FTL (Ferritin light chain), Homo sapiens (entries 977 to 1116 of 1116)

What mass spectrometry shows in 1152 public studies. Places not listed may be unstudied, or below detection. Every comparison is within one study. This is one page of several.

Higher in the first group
• TA shRNA knockdown vs no knockdown, both with doxycycline for 9 days, in human WaGa Merkel cell carcinoma cells: 2.2× (n=3)
• TA shRNA knockdown vs wild type (10 days), in human WaGa Merkel cell carcinoma cells: 1.5× (n=3)
• aging vs control, in human WI-38 fibroblast cells: 5.7×

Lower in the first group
• riboflavin-deficient vs 1 µM riboflavin medium, 96 h, in human A375 melanoma cells: 2.3× (n=5)
• riboflavin-deficient vs 1 µM riboflavin medium, 144 h, in human A375 melanoma cells: 3× (n=5)
• A. baumannii outer membrane vesicles (100 μg/ml, 3 h) vs PBS, in human A549 lung epithelial cells: 1.5× (n=5)
• dexamethasone (1 µM, 48 h) vs untreated, in human A549 lung adenocarcinoma cells: 1.6× (n=4)
• TGS1 knockdown vs control shRNA, in human acute myeloid leukaemia cells: 1.6× (n=3)
• about 26 weeks vs about 20 weeks of gestation, in albumin-depleted amniotic fluid from pregnant women: 2.5× (n=7)
• about 31-33 weeks vs about 20 weeks of gestation, in albumin-depleted amniotic fluid from pregnant women: 4.2× (n=7)
• term vs second trimester gestation, in extracellular vesicles isolated from human amniotic fluid: 4.2× (n=6)
• LPS (24 h) vs untreated, in differentiated polarized monolayers of human ARPE-19 cells: 1.4× (n=3)
• HIV-1 and SARS-CoV-2 co-infection vs mock, in primary human brain astrocytes cultured from healthy cortical tissue: 1.6× (n=3)
• 50 µM morphine (24 h) vs untreated, in primary human brain microvascular endothelial cells grown in culture: 1.6× (n=3)
• 100 µM morphine (24 h) vs untreated, in primary human brain microvascular endothelial cells grown in culture: 1.5× (n=3)
• SARS-CoV-2 infection vs mock, both vehicle-treated, in primary normal human bronchial epithelial cells (NHBE) grown in culture: 1.6× (n=6)
• 20 µM E2 vs untreated, in human BT474 breast cancer cells: 6.4× (n=4)
• 3D culture vs 2D culture, in human C3A hepatocellular carcinoma cells: 5.6× (n=3)
• development group (neonates and infants) vs children and adults, in brain microvessels isolated from post-mortem human cortex: 13× (n=10)
• day 25 vs day 0 of differentiation, in human cerebral organoids derived from stem cells: 2.4× (n=4)
• day 43 vs day 0 of differentiation, in human cerebral organoids derived from stem cells: 1.7× (n=4)
• STM METTL3 inhibitor vs DMSO, in secreted proteins in conditioned medium of cultured human cells: 2× (n=4)
• 14 days of differentiation (PBS) vs undifferentiated, in human neural stem cells differentiated in culture for 14 days vs human neural stem cells in culture: 2.2× (n=3)
• rosiglitazone vs solvent control, in adipocytes differentiated in culture from stromal vascular fraction cells of human subcutaneous adipose tissue: 2.7× (n=7)
• embryoid bodies vs iPSCs, in embryoid bodies differentiated from human hi12 iPSCs vs human hi12 induced pluripotent stem cells: 4.5× (n=3)
• embryoid body differentiation vs undifferentiated stem cells, in embryoid bodies differentiated from human H9 embryonic stem cells vs human H9 embryonic stem cells: 3.5× (n=3)
• embryoid body differentiation vs undifferentiated stem cells, in embryoid bodies differentiated from human HS980 embryonic stem cells vs human HS980 embryonic stem cells: 3.3× (n=3)
• HSV-1 RF (3 h) vs mock, in nuclear fraction of primary human foreskin fibroblasts: 1.7× (n=3)
• E326K GCase overexpression vs empty vector, in human Flp-In T-REx HEK293 cells inducibly expressing V5-FLAG-tagged GCase or empty vector: 1.6× (n=2)
• L444P GCase overexpression vs empty vector, in human Flp-In T-REx HEK293 cells inducibly expressing V5-FLAG-tagged GCase or empty vector: 1.8× (n=2)
• MFN2-FLAG re-expression vs MFN2 knockout, in human HEK293 cells: 2.2× (n=5)
• CRISTA (SMIM26) knockout vs scramble control, in mitochondria isolated from human HEK293T cells: 2.4× (n=4)
• HNF4A DNA-binding domain deletion vs wild type, at day 9, in hepatic progenitor cells (day 9 of differentiation) derived from human embryonic stem cells: 2.3× (n=4)
• HNF4A DNA-binding domain deletion vs wild type, at day 16, in immature hepatocytes (day 16 of differentiation) derived from human embryonic stem cells: 8.3× (n=4)
• MVA infection (18 h) vs mock-infected, in human HFFF-TERT telomerase-immortalised foreskin fibroblasts: 1.6× (n=2)
• CD44 siRNA knockdown vs control, in human Hs578T breast cancer cells: 1.4× (n=3)
• PSTK knockout vs wild type, in human HT-1080 cells: 2.7× (n=5)
• PSTK knockout vs wild type, both treated with BSO, in human HT-1080 cells: 2.2× (n=5)
• 6 h (S phase) vs 0 h after release from palbociclib arrest, in human hTERT-RPE-1 cells synchronised with palbociclib: 1.3× (n=2)
• differentiation time point 10 vs time point 1, in human iPSC-derived NGN2-induced glutamatergic neurons: 7.9× (n=2)
• day 4 vs day 0 of neuronal differentiation, in H9 human embryonic stem cells differentiating into induced neurons by NGN2 induction: 1.6× (n=2)
• day 6 vs day 0 of neuronal differentiation, in H9 human embryonic stem cells differentiating into induced neurons by NGN2 induction: 1.9× (n=2)
• day 8 vs day 0 of neuronal differentiation, in H9 human embryonic stem cells differentiating into induced neurons by NGN2 induction: 2.3× (n=2)
• day 10 vs day 0 of neuronal differentiation, in H9 human embryonic stem cells differentiating into induced neurons by NGN2 induction: 1.7× (n=2)
• day 12 vs day 0 of neuronal differentiation, in H9 human embryonic stem cells differentiating into induced neurons by NGN2 induction: 1.5× (n=2)
• 9 days of differentiation vs undifferentiated iPSCs, in human iPSC-derived NGN2-induced glial-free excitatory neurons (igNeurons) differentiated from iPSCs: 2.7× (n=3)
• day 40 neurons vs undifferentiated iPSCs, in human iPSC-derived NGN2-induced glial-free excitatory neurons (igNeurons) differentiated from iPSCs: 5.6× (n=3)
• iPSC 201B7 vs parental dermal fibroblasts, in human induced pluripotent stem cells 201B7 vs human dermal fibroblasts HDF1388 in culture: 3.6× (n=3)
• passage 0 vs day 17 of differentiation, in human induced pluripotent stem cells differentiated into keratinocytes in culture: 3.8× (n=5)
• day 3 of neuronal differentiation vs undifferentiated iPSCs, in human KOLF2.1J iPSCs differentiated into neurons in culture: 2.1× (n=5)
• day 10 of neuronal differentiation vs undifferentiated iPSCs, in human KOLF2.1J iPSCs differentiated into neurons in culture: quantified only in day 0 (n=5)
• day 14 of neuronal differentiation vs undifferentiated iPSCs, in human KOLF2.1J iPSCs differentiated into neurons in culture: quantified only in day 0 (n=5)
• day 4 of differentiation vs day 0 iPSCs, in human Ff-I01 iPSCs differentiated into hepatocyte-like cells in 2D culture: 3.2× (n=2)
• TGF-β1 (96 h) vs untreated, in culture medium of human kidney PDGFRβ+ mesenchymal cells: 1.5× (n=3)
• differentiation day 2 (48 h) vs proliferating myoblasts (day -1), in immortalized human KM155C25 skeletal muscle satellite cells: 1.4× (n=3)
• hepatocellular carcinoma tumor vs adjacent non-tumor tissue, in liver tissue from patients with hepatocellular carcinoma: 4.4× (n=124)
• 10 nM R1881 vs ethanol vehicle, in human LNCaP cells grown in charcoal-stripped serum medium: 1.8× (n=3)
• stimulation (anti-CD3/CD28, IL-12, IL-18, 18 h) vs IL-2 only, in IL-2 expanded human MAIT cells isolated from blood and cultured: 2.1× (n=4)
• STARD7 shRNA knockdown vs control shRNA, in human MCF7 breast cancer cells: 3.1× (n=3)
• long-term estrogen-deprived (LTED) vs parental, both serum-starved and unstimulated, in human MCF7 breast cancer cells: 2.3× (n=3)
• TR-57 (150 nM, 48 h) vs DMSO vehicle, in human MDA-MB-231 triple-negative breast cancer cells: 5.1× (n=11)
• wild-type FLI1 overexpression vs empty vector, in human MEG-01 megakaryoblastic cells: 1.7× (n=4)
• interferon gamma (M1 polarisation) vs M-CSF-only control, in surface proteins of human monocyte-derived macrophages differentiated in culture from CD14+ blood monocytes: 1.9× (n=2)
• IGF1 supplementation vs none, day 10 of differentiation, in primary human myotubes differentiated in culture from skeletal muscle myoblasts in serum-free medium: 2.4× (n=4)
• day 10 vs day 1 of differentiation, without IGF1, in primary human myotubes differentiated in culture from skeletal muscle myoblasts in serum-free medium: 1.9× (n=4)
• day 10 vs day 1 of differentiation, with IGF1, in primary human myotubes differentiated in culture from skeletal muscle myoblasts in serum-free medium: 7.1× (n=4)
• DOT1L inhibitor vs DMSO, in human OCI-Ly8 diffuse large B cell lymphoma cells: 1.5× (n=4)
• DOT1L inhibitor plus EZH2 inhibitor vs DMSO, in human OCI-Ly8 diffuse large B cell lymphoma cells: 1.5× (n=4)
• PC3 prostate cancer cells vs benign RWPE-1 cells, both in MEM, in human PC3 prostate cancer cells vs human RWPE-1 benign prostate epithelial cells: 2.4× (n=3)
• diclofenac (6 h) vs untreated, in primary human hepatocytes in culture: 3× (n=3)
• interleukin-6 plus diclofenac vs interleukin-6 alone (6 h), in primary human hepatocytes in culture: 3.4× (n=3)
• day 8 vs day 0 of neuronal induction, 2D culture, in human ReNcell neural stem cells differentiated into neurons: 1.9× (n=2)
• 12 h after enzymatic dissociation vs undissociated monolayer, in human induced pluripotent stem cell-derived retinal pigment epithelium monolayers: 1.4× (n=3)
• 48 h after enzymatic dissociation vs undissociated monolayer, in human induced pluripotent stem cell-derived retinal pigment epithelium monolayers: 1.9× (n=3)
• HFrEF without right ventricular dysfunction vs non-failing donor hearts, in right ventricular myocardium of human hearts: 1.8× (n=10)
• retinoic acid then retinoic acid plus TPA in 10% FBS for 6 days vs undifferentiated, in human SH-SY5Y neuroblastoma cells: 4.9× (n=3)
• retinoic acid in 3% FBS for 6 days vs undifferentiated, in human SH-SY5Y neuroblastoma cells: 5.4× (n=3)
• retinoic acid then retinoic acid plus TPA in 3% FBS for 6 days vs undifferentiated, in human SH-SY5Y neuroblastoma cells: 11× (n=3)
• psoriatic lesional skin vs healthy skin, in skin biopsies of human volunteers and psoriasis patients: 2.2× (n=5)
• PRDX6 knockout vs wild type, in human SNU475 hepatocarcinoma cells: 4.2× (n=4)
• leiomyosarcoma vs undifferentiated pleomorphic sarcoma, in formalin-fixed paraffin-embedded soft tissue sarcoma tumours from patients: 3× (n=10)
• periprosthetic joint infection vs non-infectious arthroplasty failure, in sonicate fluid from arthroplasty components removed at revision surgery from people: 2.5× (n=24)
• 1 day vs 0 min of differentiation, in human pluripotent stem cells differentiating into cerebral organoids: 1.6× (n=4)
• 4 days vs 0 min of differentiation, in human pluripotent stem cells differentiating into cerebral organoids: 2.7× (n=4)
• 8 days vs 0 min of differentiation, in human pluripotent stem cells differentiating into cerebral organoids: 2.1× (n=4)
• MVA infection with cytosine arabinoside (12 h) vs mock-infected (12 h), in PMA-differentiated human THP-1 macrophages: 1.3× (n=2)
• 2% DMSO vs N2B27 medium without DMSO, in human naive pluripotent stem cells differentiated in 2D culture toward trophectoderm: 1.7×
• 10 µM ALGERNON (72 h) vs untreated, in human U251 glioblastoma cells: 2× (n=3)
• EL133 vs Bardoxolone, in human U2OS cells: 1.5× (n=4)
• 1 nM R1881 for 28 h vs DMSO, in human VCaP prostate cancer cells after 2 days in hormone-deprived medium: 1.5× (n=3)
• osteoblastic vs osteolytic prostate cancer bone metastasis, in decalcified lumbar vertebral cancellous bone from human cadavers: 1.6× (n=14)

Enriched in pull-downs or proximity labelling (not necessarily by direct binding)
• extracellular vesicles vs conditioned medium, in extracellular vesicles from primary human adipose-derived stem/stromal cells cultured in serum-free medium vs conditioned medium of primary human adipose-derived stem/stromal cells cultured in serum-free medium: quantified only in ASC vesicles (n=3)
• extracellular vesicles vs conditioned medium, in extracellular vesicles from primary human dermal fibroblasts cultured in serum-free medium vs conditioned medium of primary human dermal fibroblasts cultured in serum-free medium: quantified only in DF vesicles (n=3)
• HA lysosome IP vs FLAG control IP, both DMSO-treated, in lysosome immunoprecipitates (LysoIP, HA-tagged) from patient-derived glioblastoma stem-like cells vs FLAG-tag control immunoprecipitates from patient-derived glioblastoma stem-like cells: 14× (n=4)
• HA lysosome IP vs FLAG control IP, both mepazine-treated, in lysosome immunoprecipitates (LysoIP, HA-tagged) from patient-derived glioblastoma stem-like cells vs FLAG-tag control immunoprecipitates from patient-derived glioblastoma stem-like cells: 14× (n=4)
• anti-CCT3 IP vs mock IgG IP, nuclear fraction, in pull-downs from the nuclear fraction of DSP-crosslinked human HEK293-F cells: quantified only in nucleus CCT3 (n=4)
• H1.2 pull-down vs empty beads, in Strep-Tactin pull-downs from human HEK293T cell lysate: quantified only in H1.2 (n=3)
• H1.2 pull-down vs beads only, in Strep-tag pull-downs from human HEK293T cell lysate with recombinant H1.2 bait vs Strep-tag pull-downs from human HEK293T cell lysate with no bait protein: quantified only in H1.2 wild-type (n=3)
• His-VHHp62 pull-down vs beads without VHHp62, in anti-His magnetic bead pull-downs from lysates of human Huh7 cells: 31× (n=3)
• FLAG-CT45 pull-down vs FLAG alone, in anti-FLAG pull-downs from human OVCAR5 cells: quantified only in FLAG-CT45 (n=3)
• V5-CT45 pull-down vs V5 alone, in anti-V5 pull-downs from human OVCAR5 ovarian cancer cells: quantified only in OVCAR5 V5-CT45 (n=3)
• Cav-1 pull-down vs IgG isotype control pull-down, in anti-Cav-1 pull-downs from human XG-21 myeloma cells vs anti-IgG isotype control pull-downs from human XG-21 myeloma cells: quantified only in Cav-1 IP (n=5)

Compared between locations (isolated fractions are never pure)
• late vs early endosomes, infected without amphotericin B, in Homo sapiens A549 cells: 5.6× higher (n=3)
• primary adipocytes vs stromal vascular fraction, in Homo sapiens: 4.9× higher (n=7)
• anion exchange early peak vs protein extract, in guanidine-HCl extracts of thoracic aortic aneurysm tissue from patients: 6.1× higher (n=3)
• anion exchange late peak vs early peak, in guanidine-HCl extracts of thoracic aortic aneurysm tissue from patients: 4× lower (n=3)
• heparin cation exchange peak vs protein extract, in guanidine-HCl extracts of thoracic aortic aneurysm tissue from patients: 7.6× lower (n=4)
• density fraction 4 (endo-lysosomal-enriched EVs) vs fraction 1 (plasma membrane-enriched EVs), in extracellular vesicles isolated by density gradient from postmortem brain tissue of individuals with Alzheimer's disease: 2.7× lower (n=8)
• density fraction 8 vs fraction 1, in extracellular vesicles isolated by density gradient from postmortem brain tissue of individuals with Alzheimer's disease: 2.9× lower (n=5)
• immune-enriched vs tumor-enriched cellular neighborhood, in archival FFPE triple-negative breast cancer tissue, laser-microdissected cellular neighborhoods: 10× higher (n=4)
• nucleus vs cytosol, resting cells, in Homo sapiens CD4+ T cells: 5× lower (n=3)
• membrane/organelle fraction vs cytosol, resting cells, in Homo sapiens CD4+ T cells: 3.4× lower (n=3)
• supermeres vs extracellular vesicle pellet, 3D culture, in conditioned medium of human DiFi colorectal cancer cells: 6.8× lower (n=3)
• heavy EVs vs small EVs, in conditioned medium of human DiFi colorectal cancer cells grown in a 3D hollow-fiber bioreactor: 7.3× higher (n=4)
• non-vesicular fraction vs small EVs, in conditioned medium of human DiFi colorectal cancer cells grown in a 3D hollow-fiber bioreactor: 110× higher (n=4)
• fibroblasts vs embryonic stem cells, in Homo sapiens: 2.2× higher (n=3)
• foreskin fibroblasts vs H9 embryonic stem cells, in Homo sapiens: 2.7× lower (n=3)
• foreskin fibroblasts vs HS980 embryonic stem cells, in Homo sapiens: 3× lower (n=3)
• tumor cell regions vs cancer-associated fibroblast regions, in Homo sapiens: 1.7× lower (n=3)
• yellow vs red HAVOC partition, in FFPE IDH-wild-type glioblastoma tissue sections: 2.3× higher (n=3)
• HBMEC/ciB vs hCMEC/D3 plasma membrane, in Homo sapiens plasma membrane: 3.3× higher (n=3)
• nuclear fraction vs cytoplasmic fraction, in Homo sapiens HEK293F cells: 5.9× lower (n=4)
• microsomes vs cell lysate, in human HEK293T cells expressing cleavable epitope-tagged REEP5: 2.3× higher (n=3)
• microsomes vs cell lysate, in human HEK293T cells expressing cleavable epitope-tagged SEC61b: 2× higher (n=3)
• HepG2 cells vs PH5CH hepatocytes, in Homo sapiens: 2.8× higher (n=3)
• HT-29 cells vs iPSCs, in Homo sapiens: 5.7× lower (n=3)
• neurites vs somata, wild-type ZNF804A, in Homo sapiens iPSC-derived cortical neurons: 1.7× lower (n=5)
• liver sinusoidal endothelial cells vs hepatocytes, in Homo sapiens: 3.3× lower (n=3)
• blood vessels vs alveoli, in laser-microdissected formalin-fixed paraffin-embedded lung sections from people with idiopathic pulmonary fibrosis: 2.9× lower (n=3)
• monocytes vs CD8+ T cells, in Homo sapiens: 4.8× higher (n=4)
• hSYN1::dTomato+ neurons vs SOX2::EGFP+ progenitors at day 60, in Homo sapiens: 1.4× lower (n=3)
• hSYN1::dTomato+ neurons vs SOX2::EGFP+ progenitors at day 120, in Homo sapiens: 1.3× higher (n=3)
• ductal organoids vs exocrine tissue, in Homo sapiens: 2.4× lower (n=2)
• islets vs exocrine tissue, non-pregnant, in Homo sapiens: 3× higher (n=6)
• stroma vs tumor epithelium, in Homo sapiens: 5.1× higher (n=15)
• regulatory T cells vs conventional CD4+ T cells, in Homo sapiens: 3.5× higher (n=3)
• RKO cells vs iPSCs, in Homo sapiens: 3.8× lower (n=3)
• fibroblast-like synoviocytes vs mesenchymal stromal cells, in Homo sapiens: 3.4× higher (n=5)
• extracellular vesicles vs whole cell lysate, in Homo sapiens trophectoderm stem cells: 2.2× higher (n=6)
• whole adipose tissue vs stromal vascular fraction, in Homo sapiens: 3.3× higher (n=7)